Putative rRNA methyltransferase (CG8939) in Drosophila melanogaster [Q9VXK5]

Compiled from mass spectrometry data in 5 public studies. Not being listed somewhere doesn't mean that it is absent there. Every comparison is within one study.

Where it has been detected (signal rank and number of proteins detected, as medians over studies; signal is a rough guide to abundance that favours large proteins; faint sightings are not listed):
* S2R+ cells | no. 1900 of 4200 (1 study)
* whole body | no. 2000 of 3100 (1 study)

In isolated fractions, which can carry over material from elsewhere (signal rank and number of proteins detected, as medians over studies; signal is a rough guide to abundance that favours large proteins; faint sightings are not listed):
* embryo, nuclear matrix | no. 250 of 1300 (1 study)
* embryo, nucleus | no. 980 of 3600 (1 study)

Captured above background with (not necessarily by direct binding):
* Golgi Mgat2-TurboID vs cytosolic V5-TurboID labeling — NeutrAvidin pull-downs of biotinylated proteins from fat body of Drosophila melanogaster larvae 0 h after wing imaginal disc ablation — 3.2-fold (n=3)
* ER BirA*G3-ER vs cytosolic V5-TurboID labeling — NeutrAvidin pull-downs of biotinylated proteins from fat body of Drosophila melanogaster larvae 0 h after wing imaginal disc ablation — 4.2-fold (n=3)